Title: EIF4E, Eukaryotic translation initiation factor 4E in Chlorocebus sabaeus [A0A0D9QVU1]

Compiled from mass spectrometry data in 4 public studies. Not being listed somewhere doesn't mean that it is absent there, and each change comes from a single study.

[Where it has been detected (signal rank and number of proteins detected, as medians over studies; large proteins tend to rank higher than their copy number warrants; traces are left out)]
- COS-7 cells [no. 770 of 7900 (1 study)]
- Vero E6 cells (Chlorocebus sabaeus with Severe acute respiratory syndrome coronavirus 2) [no. 1200 of 4400 (3 studies, 740 to 1500)]
- Vero E6 cells [no. 1600 of 6100 (1 study)]